## EFCAB10 EF-hand calcium-binding domain-containing protein 10 in Homo sapiens

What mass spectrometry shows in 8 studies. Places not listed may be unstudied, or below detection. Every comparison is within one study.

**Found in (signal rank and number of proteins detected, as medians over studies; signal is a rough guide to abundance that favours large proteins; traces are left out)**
* sperm; no. 1200 of 4000 (5 studies, 490 to 2300)
* bronchoalveolar lavage fluid; no. 2000 of 4600 (1 study)

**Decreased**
* iPSC 201B7 vs parental dermal fibroblasts [human induced pluripotent stem cells 201B7 vs human dermal fibroblasts HDF1388 in culture]: quantified only in Fibroblasts (n=3)

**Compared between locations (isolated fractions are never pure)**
* FOXJ1-positive vs FOXJ1-negative epithelium [laser-microdissected epithelial cells from human fallopian tube lesions and high-grade serous carcinoma]: 1.9-fold higher (n=25)